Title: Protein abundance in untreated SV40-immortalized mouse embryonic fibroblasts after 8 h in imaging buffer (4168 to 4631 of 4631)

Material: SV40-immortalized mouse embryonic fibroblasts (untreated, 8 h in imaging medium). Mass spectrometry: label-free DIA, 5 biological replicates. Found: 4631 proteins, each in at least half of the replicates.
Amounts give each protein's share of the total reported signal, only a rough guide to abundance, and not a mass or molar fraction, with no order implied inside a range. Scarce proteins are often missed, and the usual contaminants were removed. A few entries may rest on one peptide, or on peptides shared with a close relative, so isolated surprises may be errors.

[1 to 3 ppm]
* Abcg2
* Abr
* Acad11
* Actg1
* Acyp2
* Adam17
* Afap1
* Agpat3
* Aldh6a1
* Alg3
* Amacr
* Angptl2
* Arhgef10
* Armh3
* Armt1
* Atg16l1
* Atg7
* Atpaf2
* Atr
* Auh
* Bloc1s4
* Bnip3l
* Bod1l
* Cacul1
* Carmil1
* Casc3
* Cbl
* Ccdc9
* Ccdc90b
* Ccnc
* Ccz1
* Cdc42ep1
* Cdc42se1
* Cdca3
* Cdk19/Cdk8
* Cdkn2c
* Cenpa
* Chid1
* Chmp6
* Ckap2l
* Cnot6l
* Cog8
* Coprs
* Cops9
* Coq7
* Cpd
* Cpne2
* Cpped1
* Crtc2
* Csad
* Ctu1
* D8Ertd738e
* Ddx28
* Desi2
* Dhx33
* Dhx40
* Dnajc17
* Dnajc25
* Dnm3
* Efemp1
* Eif2d
* Enah
* Ercc3
* Ess2
* Etv6
* Fahd1
* Fbxo4
* Fdx2
* Fitm2
* Fosl1
* Fosl2
* Galnt1
* Get1
* Ggact
* Gmip
* Gmnn
* Golm2
* Gpn1
* Gpr107
* Gtse1
* Hikeshi
* Hsdl2
* Ifi30
* Ift22
* Igfbp7
* Ing3
* Ints10
* Itfg1
* Jun
* Junb
* Jund
* Kdm3b
* Kif13a
* Kif3a
* Kif3b
* Knop1
* Lage3
* Lgals4
* Lgals9
* Lmbrd2
* Lpcat2
* Lrch2
* Lyrm4
* Maff
* Map1lc3a
* Map4k4
* Map7d3
* Mark2
* Mastl
* Med21
* Med25
* Men1
* Mettl14
* Mex3c/Mex3d/Mex3b
* Mfsd1
* Mical1
* Mindy1
* Mindy3
* Minpp1
* Mphosph6
* Mrpl57
* Mt1
* Mtatp6
* Myo18a
* Naa38
* Ncan
* Ncor1
* Ndufaf4
* Nherf1
* Nol8
* Nsmce3
* Nsrp1
* Odr4
* Ormdl1/Ormdl2
* Pcbp3
* Pgpep1
* Pias1/Pias2
* Pik3ca
* Pik3r1
* Pithd1
* Plpp1
* Pnisr
* Polr3f
* Ppp1r9b
* Pram1
* Prkci
* Prrc2b
* Ptpn12
* Ptpn14
* Pusl1
* R3hdm4
* Ralgapb
* Rbm5
* Retreg3
* Rftn2
* Rfx1
* Rhod
* Rictor
* Ripk2
* Ripor1
* Rnf25
* Rtf2
* Runx1
* Sars2
* Scd2/Scd1/Scd4/…
* Senp7
* Slc12a7
* Slc12a9
* Slc30a9
* Slc35a3
* Slit2
* Smad3
* Smg8
* Smim11
* Snapin
* Sp1
* Spcs3
* Ssna1
* Stx17
* Sugp1
* Syngr3
* Syt1/Syt2
* Taf10
* Tapbp
* Tarbp2
* Tbc1d10a
* Tdp2
* Terf2ip
* Thoc7
* Timm17a
* Timp2
* Tmem120a
* Tmem126b
* Tmem186
* Tmem256
* Tmem9
* Tmsb4x
* Tnfaip8
* Tomm5
* Tomm7
* Traf3ip1
* Trappc2l
* Trappc6b
* Triap1
* Trim16
* Trmt11
* Tvp23b
* Ube2t
* Uck1
* Uqcc4
* Uri1
* Usp16
* Usp34
* Vps41
* Yeats4
* Yipf4
* Yy1
* Zbtb8os
* Zcchc10
* Znf346
* Znf771

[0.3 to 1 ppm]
* Aagab
* Abhd14a
* Abhd4
* Adprm
* Aftph
* Agtrap
* Akirin2
* Alg14
* Alg6
* Ammecr1l
* Anapc13
* Angel2
* Ap4s1
* Aptx
* Arap2
* Arhgef28
* Arpc1a
* Atg101
* B3galt6
* Banp
* Baz1a
* Bckdha
* Bcl7c
* Bola3
* Brap
* Brd8
* Bst2
* Cars2
* Ccdc127
* Ccn1
* Cct6b
* Cdc42se2
* Cdk13
* Cdyl
* Cep112
* Cfap298
* Cfap418
* Cir1
* Cnnm4
* Cnot8
* Col16a1
* Crebbp
* Creg1
* Crocc
* Cstf2t
* Daglb
* Dctpp1
* Ddrgk1
* Decr2
* Dop1a
* Drosha
* Dsn1
* Dtd1
* Dtna
* Dusp12
* Dusp14
* Dzip3
* Echdc2
* Efnb2
* Efr3a
* Eif1ad
* Eif4ebp2
* Elf2
* Ell
* Enpp4
* Ephb2/Ephb1
* Ercc4
* F13a1
* Fam133b
* Fam20b
* Fastkd5
* Fbxw8
* Fcho2
* G6pd2
* Gabpb1
* Galns
* Gchfr
* Gid4
* Glt8d1
* Grk6/Grk5
* Gtf2h4
* Guk1
* Gypc
* H1-7
* H2bc9/H2bc4
* Hax1
* Hdac3
* Hltf
* Hmces
* Hspa12b
* Hyal2
* Hycc1
* Katnb1
* Kcnn4
* Klf16
* Lix1l
* Lmbrd1
* Macrod1
* Map2
* Map2k7
* Map3k4
* Mcam
* Mcrs1
* Mdp1
* Meaf6
* Med11
* Med29
* Melk
* Mis12
* Mlh1
* Mrpl32
* Mrpl35
* Mtmr9
* Ndufaf7
* Niban1
* Nmi
* Nr2f2/Nr2f1
* Nrp2
* Nt5dc1
* Nudt12
* Ocrl
* Ormdl3
* Osbpl2
* Oxnad1
* Pals1
* Pcdh19
* Pdss2
* Pi4k2b
* Pik3r3
* Pinx1
* Plppr4
* Pphln1
* Prepl
* Prkd2
* Prune2
* Psen1
* Ashwin (Q922M7)
* Qrsl1
* Rab2b
* Rab3a
* Rad9a
* Rbl1
* Rbm12b2/Rbm12b1
* Retreg2
* Rhot2
* Rlim
* Rnf133
* rp9
* S100a14
* Samd4b
* Scaf1
* Sco1
* Sdhaf4
* Sgf29
* Sipa1
* Slc44a1
* Smg9
* Smim12
* Smyd2
* Snx16
* Snx21
* Spin1
* Spns1
* Srpx2
* Ssbp2
* Stambp
* Stard4
* Sts
* Svil
* Taok3
* Tatdn1
* Tax1bp1
* Tbc1d25
* Tent4b
* Tfb1m
* Tfdp1
* Tlk2
* Tmem70
* Tmsb10
* Tnfrsf23
* Tor3a
* Tprg1l
* Trps1
* Tsc1
* Tsc22d4
* Tspan14
* Tspan31
* Ttf2
* Ttyh3
* Ube2j2
* Ubtd1
* Uimc1
* Usp36
* Vps72
* Vti1a
* Wwp2
* Yaf2
* Yes1
* Ythdc2
* Zfand6
* Zfp91

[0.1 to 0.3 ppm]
* Brat1
* Cbx2
* Cyhr1
* Dicer1
* Emilin1
* Evl
* Fam227b
* Fbxo28
* Hacl1
* Klc4
* Lrrk2
* Map3k2
* Med18
* Med31
* Mettl15
* Mttp
* Pkia
* Plcd3
* Prrx2
* Ptcd2
* Rptor
* Sfxn2
* Tceal8
* Tcf4
* Tm9sf1
* Tubgcp5
* Usp22
* Wdr76
* Zer1
* Zfand5
* Znf787

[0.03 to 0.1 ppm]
* Cxxc1
* Habp4
* Kctd10
* Qsox1
* R3hcc1l
* Tnrc6c
* Znrf2

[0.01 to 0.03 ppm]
* Foxj3
* Pmp22

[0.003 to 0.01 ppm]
* Nupr1

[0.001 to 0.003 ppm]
* Cmtm3